# Uncharacterized protein (MSI1), Gallus gallus

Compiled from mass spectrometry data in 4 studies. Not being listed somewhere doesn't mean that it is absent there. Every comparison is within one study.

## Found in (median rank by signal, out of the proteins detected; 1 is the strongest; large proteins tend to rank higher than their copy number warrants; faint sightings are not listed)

- midbrain; no. 1500 of 5800 (1 study)
- chondrogenic micromass culture; no. 2000 of 5900 (1 study)
- brain; no. 2600 of 6300 (1 study)

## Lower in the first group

- day 15 vs day 1 of chondrogenic culture [chondrogenic micromass cultures from chicken embryonic limb bud chondroprogenitor cells]: 3.3x (n=3)
- day 6 vs day 1 of chondrogenic culture [chondrogenic micromass cultures from chicken embryonic limb bud chondroprogenitor cells]: 1.8x (n=3)

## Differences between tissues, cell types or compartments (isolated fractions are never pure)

- migrasomes (collagen) vs cell body [Gallus gallus embryo cells]: 2.1x lower (n=3)
- migrasomes (trypsin) vs cell body [Gallus gallus embryo cells]: 2.2x lower (n=2)